Title: BMP 32:1

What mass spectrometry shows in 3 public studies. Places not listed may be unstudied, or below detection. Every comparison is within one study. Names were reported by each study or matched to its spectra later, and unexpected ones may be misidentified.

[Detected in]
• BT-549 cells (Homo sapiens) | 1 study
• entorhinal cortex (Mus musculus) | 1 study
• primary visual cortex (Mus musculus) | 1 study
• cortical neurons (Mus musculus) | 1 study
• lung airways (Mus musculus) | 1 study

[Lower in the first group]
• ACSL1 siRNA vs non-targeting siRNA, both with vehicle — human BT-549 breast cancer cells — 2.5x (n=3)